gmd, GDP-mannose 4,6-dehydratase (EC 4.2.1.47) (GDP-D-mannose dehydratase) in Bacteroides thetaiotaomicron

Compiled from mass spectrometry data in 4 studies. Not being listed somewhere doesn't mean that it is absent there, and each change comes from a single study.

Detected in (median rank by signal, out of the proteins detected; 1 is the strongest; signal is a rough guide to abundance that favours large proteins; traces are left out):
  cultured cells: #320 of 1900 (4 studies, 210 to 650)
  cultured cells (Bacteroides thetaiotaomicron with Agathobacter rectalis): #660 of 2000 (1 study)

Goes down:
  egg-white protein vs glucose as sole carbon source, in Bacteroides thetaiotaomicron VPI-5482 cultures in minimal medium: 2.8x (n=3)
  mucin vs glucose as sole carbon source, in Bacteroides thetaiotaomicron VPI-5482 cultures in minimal medium: 2.6x (n=3)
  soy protein vs glucose as sole carbon source, in Bacteroides thetaiotaomicron VPI-5482 cultures in minimal medium: 2.8x (n=3)
  yeast protein vs glucose as sole carbon source, in Bacteroides thetaiotaomicron VPI-5482 cultures in minimal medium: 2.4x (n=3)
  rokA deletion in ppGpp0 background vs ppGpp0 alone, in whole cells of Bacteroides thetaiotaomicron VPI-5482: 1.6x (n=6)